## Nuclear versus cytoplasmic fraction proteins in cross-linked human HEK293-F cells [1-276 of 4144]

Human HEK293-F cells were cross-linked with DSP and lysed in a mild detergent buffer. Nuclei were separated from the cytoplasm by low-speed centrifugation and washed. This comparison shows which proteins are enriched in the washed nuclear fraction relative to the cytoplasmic supernatant.

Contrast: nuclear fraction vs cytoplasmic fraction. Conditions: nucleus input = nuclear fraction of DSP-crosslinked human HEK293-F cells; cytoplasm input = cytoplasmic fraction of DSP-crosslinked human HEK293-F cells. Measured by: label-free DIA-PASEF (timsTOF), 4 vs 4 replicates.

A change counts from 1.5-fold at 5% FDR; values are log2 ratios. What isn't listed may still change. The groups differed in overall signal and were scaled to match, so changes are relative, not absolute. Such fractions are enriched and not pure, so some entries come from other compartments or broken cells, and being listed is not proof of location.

Of 5069 proteins compared, 2309 were higher and 1835 lower in “nucleus input” than in “cytoplasm input”.

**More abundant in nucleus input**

| gene | description | log2 fold change |
| --- | --- | --- |
| MACROH2A1 | Core histone macro-H2A.1 | +8.2 |
| H2AC6 | Histone H2A type 1-C | +8.1 |
| H3-7 | H3.7 histone (putative) | +7.8 |
| LMNB1 | Lamin-B1 | +7.1 |
| CHTOP | Chromatin target of PRMT1 | +7.1 |
| ZNF326 | DBIRD complex subunit ZNF326 | +7.0 |
| TRA2A | Transformer-2 protein homolog alpha | +7.0 |
| MATR3 | Matrin-3 | +6.9 |
| SON | Protein SON | +6.8 |
| H2BC26 | Histone H2B type 3-B | +6.8 |
| ERH | Enhancer of rudimentary homolog | +6.8 |
| TRA2B | Transformer-2 protein homolog beta | +6.8 |
| LMNA | Prelamin-A/C | +6.7 |
| RBMX | RNA-binding motif protein, X chromosome | +6.6 |
| THRAP3 | Thyroid hormone receptor-associated protein 3 | +6.6 |
| LMNB2 | Lamin-B2 | +6.5 |
| RALY | RNA-binding protein Raly | +6.5 |
| SRSF9 | Serine/arginine-rich splicing factor 9 | +6.4 |
| H2AC11/H2AC18/H2AC12/… | Histone H2A type 1 | +6.4 |
| RBM14 | RNA-binding protein 14 | +6.4 |
| BCLAF1 | Bcl-2-associated transcription factor 1 | +6.2 |
| IMMT | MICOS complex subunit MIC60 | +6.1 |
| POLDIP3 | Polymerase delta-interacting protein 3 | +6.1 |
| ACIN1 | Apoptotic chromatin condensation inducer in the nucleus | +6.1 |
| RNPS1 | RNA-binding protein with serine-rich domain 1 | +6.0 |
| H4C1 | Histone H4 | +6.0 |
| HNRNPH3 | Heterogeneous nuclear ribonucleoprotein H3 | +5.9 |
| H2AZ1/H2AZ2 | Histone H2A.Z | +5.9 |
| HNRNPC | Heterogeneous nuclear ribonucleoprotein C | +5.9 |
| H1-3 | Histone H1.3 | +5.9 |
| SAFB | Scaffold attachment factor B1 | +5.8 |
| H3C1 | Histone H3.1 | +5.8 |
| SRSF1 | Serine/arginine-rich splicing factor 1 | +5.8 |
| H2BC5 | Histone H2B type 1-D | +5.7 |
| H2AX | Histone H2AX | +5.7 |
| NUMA1 | Nuclear mitotic apparatus protein 1 | +5.6 |
| SMU1 | WD40 repeat-containing protein SMU1 | +5.6 |
| SRSF10 | Serine/arginine-rich splicing factor 10 | +5.6 |
| SAFB2 | Scaffold attachment factor B2 | +5.5 |
| PELP1 | Proline-, glutamic acid- and leucine-rich protein 1 | +5.5 |
| TEX10 | Testis-expressed protein 10 | +5.5 |
| H1-0 | Histone H1.0 | +5.5 |
| SLTM | SAFB-like transcription modulator | +5.4 |
| PRPF38A | Pre-mRNA-splicing factor 38A | +5.4 |
| SMCHD1 | Structural maintenance of chromosomes flexible hinge domain-containing protein 1 | +5.4 |
| TAF15 | TATA-binding protein-associated factor 2N | +5.4 |
| ADNP | Activity-dependent neuroprotector homeobox protein | +5.3 |
| IK | Protein Red | +5.3 |
| CPSF7 | Cleavage and polyadenylation specificity factor subunit 7 | +5.3 |
| FIP1L1 | Pre-mRNA 3'-end-processing factor FIP1 | +5.3 |
| SNRPC | U1 small nuclear ribonucleoprotein C | +5.3 |
| HNRNPL | Heterogeneous nuclear ribonucleoprotein L | +5.3 |
| NUP153 | Nuclear pore complex protein Nup153 | +5.1 |
| CENPV | Centromere protein V | +5.1 |
| SRSF7 | Serine/arginine-rich splicing factor 7 | +5.1 |
| HNRNPM | Heterogeneous nuclear ribonucleoprotein M | +5.1 |
| HNRNPA3 | Heterogeneous nuclear ribonucleoprotein A3 | +5.0 |
| COIL | Coilin | +5.0 |
| PRPF40A | Pre-mRNA-processing factor 40 homolog A | +5.0 |
| HNRNPUL2 | Heterogeneous nuclear ribonucleoprotein U-like protein 2 | +5.0 |
| NGDN | Neuroguidin | +5.0 |
| RAVER2 | Ribonucleoprotein PTB-binding 2 | +4.9 |
| SRSF6 | Serine/arginine-rich splicing factor 6 | +4.9 |
| CBLL1 | E3 ubiquitin-protein ligase Hakai | +4.9 |
| MYEF2 | Myelin expression factor 2 | +4.9 |
| SNRNP40 | U5 small nuclear ribonucleoprotein 40 kDa protein | +4.9 |
| ZFR | Zinc finger RNA-binding protein | +4.8 |
| ZC3H14 | Zinc finger CCCH domain-containing protein 14 | +4.8 |
| HNRNPA2B1 | Heterogeneous nuclear ribonucleoproteins A2/B1 | +4.8 |

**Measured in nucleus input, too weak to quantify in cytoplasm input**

| gene | protein | replicates detected |
| --- | --- | --- |
| H2AC21 | Histone H2A type 2-B | 4/4 |
| TRPS1 | Zinc finger transcription factor Trps1 | 4/4 |
| PNN | Pinin | 4/4 |
| ZMYM4 | Zinc finger MYM-type protein 4 | 4/4 |
| H2BK1 | Histone H2B type 2-K1 | 4/4 |
| ZNF638 | Zinc finger protein 638 | 4/4 |
| CHCHD3 | MICOS complex subunit MIC19 | 4/4 |
| ATF7 | Cyclic AMP-dependent transcription factor ATF-7 | 4/4 |
| MACROH2A2 | Core histone macro-H2A.2 | 4/4 |
| MFAP1 | Microfibrillar-associated protein 1 | 4/4 |
| NCOA5 | Nuclear receptor coactivator 5 | 4/4 |
| SAMM50 | Sorting and assembly machinery component 50 homolog | 4/4 |
| LEF1 | Lymphoid enhancer-binding factor 1 | 4/4 |
| SUGP2 | SURP and G-patch domain-containing protein 2 | 4/4 |
| PHF14 | PHD finger protein 14 | 4/4 |
| PRP4K | Serine/threonine-protein kinase PRP4 homolog | 4/4 |
| YTHDC1 | YTH domain-containing family protein | 4/4 |
| SUV39H2 | Histone-lysine N-methyltransferase SUV39H2 | 4/4 |
| AKAP17A | A-kinase anchor protein 17A | 4/4 |
| NCBP3 | Nuclear cap-binding protein subunit 3 | 4/4 |
| AHCTF1 | Protein ELYS | 4/4 |
| IMP3 | U3 small nucleolar ribonucleoprotein protein IMP3 | 4/4 |
| KHDRBS3 | KH RNA binding domain containing, signal transduction associated 3 | 4/4 |
| ZNF512 | Zinc finger protein 512 | 4/4 |
| MKI67 | Proliferation marker protein Ki-67 | 4/4 |
| RBM12B | RNA-binding protein 12B | 4/4 |
| YLPM1 | YLP motif-containing protein 1 | 4/4 |
| MECP2 | Methyl-CpG-binding protein 2 | 4/4 |
| ZNF281 | Zinc finger protein 281 | 4/4 |
| BCOR | BCL-6 corepressor | 4/4 |
| RSF1 | Remodeling and spacing factor 1 | 4/4 |
| SRSF12 | Serine/arginine-rich splicing factor 12 | 4/4 |
| CLK2 | dual-specificity kinase | 4/4 |
| ZNF384 | Zinc finger protein 384 | 4/4 |
| RBM6 | RNA-binding protein 6 | 4/4 |
| ZNF346 | Zinc finger protein 346 | 4/4 |
| PPHLN1 | Periphilin-1 | 4/4 |
| PHIP | PH-interacting protein | 4/4 |
| SUN2 | SUN domain-containing protein 2 | 4/4 |
| C19orf47 | Uncharacterized protein C19orf47 | 4/4 |
| CBX8 | Chromobox protein homolog 8 | 4/4 |
| FYTTD1 | UAP56-interacting factor | 4/4 |
| RSL24D1 | Probable ribosome biogenesis protein RLP24 | 4/4 |
| KAT7 | Histone acetyltransferase | 4/4 |
| NSA2 | Ribosome biogenesis protein NSA2 homolog | 4/4 |
| RCOR3 | REST corepressor 3 | 4/4 |
| PAXBP1 | PAX3- and PAX7-binding protein 1 | 4/4 |
| SSBP2 | Single-stranded DNA-binding protein 2 | 4/4 |
| PDCD11 | Protein RRP5 homolog | 4/4 |
| QSER1 | Glutamine and serine rich 1 | 4/4 |
| ZCCHC10 | Zinc finger CCHC domain-containing protein 10 | 4/4 |
| CAAP1 | Caspase activity and apoptosis inhibitor 1 | 4/4 |
| INCENP | Inner centromere protein | 4/4 |
| CPSF4 | Cleavage and polyadenylation specificity factor subunit 4 | 4/4 |
| COMMD3-BMI1 | Polycomb complex protein BMI-1 | 4/4 |
| LDB1 | LIM domain-binding protein 1 | 4/4 |
| RBMXL1 | RNA binding motif protein, X-linked-like-1 | 4/4 |
| UTP14A | U3 small nucleolar RNA-associated protein 14 homolog A | 4/4 |
| PHC2 | Polyhomeotic-like protein 2 | 4/4 |
| TAF6 | Transcription initiation factor TFIID subunit 6 | 4/4 |
| KDM2B | Lysine-specific demethylase 2B | 4/4 |
| UBN1 | Ubinuclein-1 | 4/4 |
| RAI1 | Retinoic acid-induced protein 1 | 4/4 |
| C5orf24 | UPF0461 protein C5orf24 | 4/4 |
| CDK8 | Cyclin-dependent kinase 8 | 4/4 |
| ZNF318 | Zinc finger protein 318 | 4/4 |
| MPHOSPH10 | U3 small nucleolar ribonucleoprotein protein MPP10 | 4/4 |
| IMP4 | U3 small nucleolar ribonucleoprotein protein IMP4 | 4/4 |
| ATAD2B | ATPase family AAA domain-containing protein 2B | 4/4 |

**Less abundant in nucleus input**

| symbol | protein | log2 fold change |
| --- | --- | --- |
| CALR | Calreticulin | -5.1 |
| SOD1 | Superoxide dismutase [Cu-Zn] | -4.6 |
| PTMA | Prothymosin alpha | -4.5 |
| AKR7A2 | Aflatoxin B1 aldehyde reductase member 2 | -4.4 |
| TXNDC17 | Thioredoxin domain-containing protein 17 | -4.4 |
| TUBB4B | Tubulin beta-4B chain | -4.4 |
| CKB | Creatine kinase B-type | -4.4 |
| TUBB2A | Tubulin beta-2A chain | -4.4 |
| ARHGDIA | Rho GDP-dissociation inhibitor 1 | -4.4 |
| SYAP1 | Synapse-associated protein 1 | -4.4 |
| G6PD | Glucose-6-phosphate 1-dehydrogenase | -4.4 |
| TUBB2B | Tubulin beta-2B chain | -4.3 |
| UCHL1 | Ubiquitin carboxyl-terminal hydrolase isozyme L1 | -4.3 |
| LDHB | L-lactate dehydrogenase B chain | -4.2 |
| CMPK1 | UMP-CMP kinase | -4.2 |
| NSDHL | Sterol-4-alpha-carboxylate 3-dehydrogenase, decarboxylating | -4.2 |
| MDH1 | Malate dehydrogenase, cytoplasmic | -4.2 |
| CTSD | Cathepsin D | -4.2 |
| PRPS2 | Ribose-phosphate pyrophosphokinase 2 | -4.2 |
| ANXA5 | Annexin A5 | -4.2 |
| SOD2 | Superoxide dismutase [Mn], mitochondrial | -4.2 |
| MPST | 3-mercaptopyruvate sulfurtransferase | -4.2 |
| PRPSAP2 | Phosphoribosyl pyrophosphate synthase-associated protein 2 | -4.2 |
| VAT1 | Synaptic vesicle membrane protein VAT-1 homolog | -4.2 |
| NAXE | NAD(P)H-hydrate epimerase | -4.1 |
| PFKL | ATP-dependent 6-phosphofructokinase, liver type | -4.1 |
| LAP3 | Cytosol aminopeptidase | -4.0 |
| PAFAH1B2 | Platelet-activating factor acetylhydrolase IB subunit alpha2 | -4.0 |
| PGAM1 | Phosphoglycerate mutase 1 | -4.0 |
| HMGCS1 | Hydroxymethylglutaryl-CoA synthase, cytoplasmic | -4.0 |
| ENO2 | Gamma-enolase | -4.0 |
| PGLS | 6-phosphogluconolactonase | -3.9 |
| XPNPEP1 | Xaa-Pro aminopeptidase 1 | -3.9 |
| NAA50 | N-alpha-acetyltransferase 50 | -3.9 |
| PREP | Prolyl endopeptidase | -3.9 |
| BLMH | Bleomycin hydrolase | -3.9 |
| OTUB1 | Ubiquitin thioesterase OTUB1 | -3.9 |
| PARK7 | Parkinson disease protein 7 | -3.9 |
| APRT | Adenine phosphoribosyltransferase | -3.9 |
| RHOC | Rho-related GTP-binding protein RhoC | -3.9 |
| GSTM3 | Glutathione S-transferase Mu 3 | -3.9 |
| OAT | Ornithine aminotransferase, mitochondrial | -3.9 |
| GLB1 | Beta-galactosidase | -3.8 |
| GLO1 | Lactoylglutathione lyase | -3.8 |
| GDI1 | Rab GDP dissociation inhibitor alpha | -3.8 |
| ATIC | Bifunctional purine biosynthesis protein ATIC | -3.8 |
| CARHSP1 | Calcium-regulated heat-stable protein 1 | -3.8 |
| PFKP | ATP-dependent 6-phosphofructokinase, platelet type | -3.8 |
| ALDH9A1 | 4-trimethylaminobutyraldehyde dehydrogenase | -3.8 |
| TUFM | Elongation factor Tu, mitochondrial | -3.8 |
| PRDX5 | Peroxiredoxin-5, mitochondrial | -3.8 |
| SARS1 | Serine--tRNA ligase, cytoplasmic | -3.8 |
| CBR1 | Carbonyl reductase [NADPH] 1 | -3.7 |
| WARS1 | Tryptophan--tRNA ligase, cytoplasmic | -3.7 |
| PGD | 6-phosphogluconate dehydrogenase, decarboxylating | -3.7 |
| ETFA | Electron transfer flavoprotein subunit alpha, mitochondrial | -3.7 |
| PGK1 | Phosphoglycerate kinase 1 | -3.7 |
| FKBP2 | Peptidyl-prolyl cis-trans isomerase FKBP2 | -3.7 |
| SUCLG1 | Succinate--CoA ligase [ADP/GDP-forming] subunit alpha, mitochondrial | -3.7 |
| FDPS | Farnesyl pyrophosphate synthase | -3.7 |
| AKR1B1 | Aldo-keto reductase family 1 member B1 | -3.7 |
| CTPS1 | CTP synthase 1 | -3.7 |
| UMPS | Uridine 5'-monophosphate synthase | -3.7 |
| DCXR | L-xylulose reductase | -3.7 |
| HINT1 | Adenosine 5'-monophosphoramidase HINT1 | -3.7 |
| GSTP1 | Glutathione S-transferase P | -3.7 |
| CS | Citrate synthase, mitochondrial | -3.7 |
| FAHD2A | Oxaloacetate tautomerase FAHD2A, mitochondrial | -3.7 |
| PRPS1 | Ribose-phosphate pyrophosphokinase 1 | -3.7 |

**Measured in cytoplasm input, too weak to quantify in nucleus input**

| symbol | name | replicates detected |
| --- | --- | --- |
| GYG1 | Glycogenin-1 | 4/4 |
| PCK2 | Phosphoenolpyruvate carboxykinase [GTP], mitochondrial | 4/4 |
| OXR1 | Oxidation resistance protein 1 | 4/4 |
| APMAP | Adipocyte plasma membrane-associated protein | 4/4 |
| CD63 | CD63 antigen | 4/4 |
| UGGT2 | UDP-glucose:glycoprotein glucosyltransferase 2 | 4/4 |
| MTMR9 | Myotubularin-related protein 9 | 4/4 |
| PPT1 | Palmitoyl-protein thioesterase 1 | 4/4 |
| LAMP2 | Lysosome-associated membrane glycoprotein 2 | 4/4 |
| LAMP1 | Lysosome-associated membrane glycoprotein 1 | 4/4 |
| RETSAT | All-trans-retinol 13,14-reductase | 4/4 |
| SCRN1 | Secernin-1 | 4/4 |
| CPT1A | Carnitine O-palmitoyltransferase 1, liver isoform | 4/4 |
| LACTB2 | Endoribonuclease LACTB2 | 4/4 |
| ADI1 | Acireductone dioxygenase | 4/4 |
| TXNDC12 | Thioredoxin domain-containing protein 12 | 4/4 |
| HDDC2 | 5'-deoxynucleotidase HDDC2 | 4/4 |
| HEXA | Beta-hexosaminidase subunit alpha | 4/4 |
| NPC2 | NPC intracellular cholesterol transporter 2 | 4/4 |
| GSPT2 | Eukaryotic peptide chain release factor GTP-binding subunit ERF3B | 4/4 |
| OXCT1 | Succinyl-CoA:3-ketoacid coenzyme A transferase 1, mitochondrial | 4/4 |
| PRAF2 | PRA1 family protein 2 | 4/4 |
| PEPD | Xaa-Pro dipeptidase | 4/4 |
| CTU2 | Cytoplasmic tRNA 2-thiolation protein 2 | 4/4 |
| RAB11FIP5 | Rab11 family-interacting protein 5 | 4/4 |
| PDXK | Pyridoxal kinase | 4/4 |
| GLA | Alpha-galactosidase A | 4/4 |
| CTSB | Cathepsin B | 4/4 |
| RTN3 | Reticulon-3 | 4/4 |
| PON2 | Paraoxonase | 4/4 |
| GAA | Lysosomal alpha-glucosidase | 4/4 |
| MT2A/MT1G/MT1X | Metallothionein-2 | 4/4 |
| SMS | Spermine synthase | 4/4 |
| CCDC43 | Coiled-coil domain-containing protein 43 | 4/4 |
| SYNGR1 | Synaptogyrin-1 | 4/4 |
| EPHX1 | Epoxide hydrolase 1 | 4/4 |
| GM2A | Ganglioside GM2 activator | 4/4 |
| FBXO9 | F-box only protein 9 | 4/4 |
| HEXB | Beta-hexosaminidase subunit beta | 4/4 |
| DHRS7 | Dehydrogenase/reductase SDR family member 7 | 4/4 |
| PRPSAP1 | Phosphoribosyl pyrophosphate synthase-associated protein 1 | 4/4 |
| ENOPH1 | Enolase-phosphatase E1 | 4/4 |
| FDX1 | Adrenodoxin, mitochondrial | 4/4 |
| PDXP | Chronophin | 4/4 |
| PDCL3 | Phosducin-like protein 3 | 4/4 |
| FDXR | NADPH:adrenodoxin oxidoreductase, mitochondrial | 4/4 |
| UBA5 | Ubiquitin-like modifier-activating enzyme 5 | 4/4 |
| HEBP2 | Heme-binding protein 2 | 4/4 |
| ME1 | NADP-dependent malic enzyme | 4/4 |
| NADK2 | NAD kinase 2, mitochondrial | 4/4 |
| TTC39A | HCG40295, isoform CRA_d | 4/4 |
| UCHL3 | Ubiquitin carboxyl-terminal hydrolase isozyme L3 | 4/4 |
| GSTM2 | Glutathione S-transferase Mu 2 | 4/4 |
| GCDH | Glutaryl-CoA dehydrogenase, mitochondrial | 4/4 |
| TPP2 | Tripeptidyl-peptidase 2 | 4/4 |
| AK3 | GTP:AMP phosphotransferase AK3, mitochondrial | 4/4 |
| GPD1L | Glycerol-3-phosphate dehydrogenase 1-like protein | 4/4 |
| MAP2K1 | Dual specificity mitogen-activated protein kinase kinase 1 | 4/4 |
| ARAF | Serine/threonine-protein kinase A-Raf | 4/4 |
| ALDH1B1 | Aldehyde dehydrogenase X, mitochondrial | 4/4 |
| QRSL1 | Glutamyl-tRNA(Gln) amidotransferase subunit A, mitochondrial | 4/4 |
| SCARB2 | Lysosome membrane protein 2 | 4/4 |
| BCAT2 | Branched-chain-amino-acid aminotransferase, mitochondrial | 4/4 |
| REEP5 | Receptor expression-enhancing protein 5 | 4/4 |
| GALM | Galactose mutarotase | 4/4 |
| MPDU1 | Mannose-P-dolichol utilization defect 1 protein | 4/4 |
| SUCLG2 | Succinate--CoA ligase [GDP-forming] subunit beta, mitochondrial | 4/4 |
| MTHFS | 5-formyltetrahydrofolate cyclo-ligase | 4/4 |
| GUK1 | Guanylate kinase | 4/4 |

Histones, lamins and many splicing and RNA-processing factors are higher in the nuclear fraction. Cytosolic enzymes, tubulins, the ER chaperone calreticulin and lysosomal membrane proteins are higher in the cytoplasmic fraction. Mitochondrial membrane proteins such as MIC60 (IMMT), MIC19 and SAMM50 are also higher in the nuclear fraction. This shows that the low-speed pellet carries some mitochondrial membrane material and is not pure nuclei, although the matrix enzymes SOD2 and PCK2 are higher in the cytoplasmic fraction.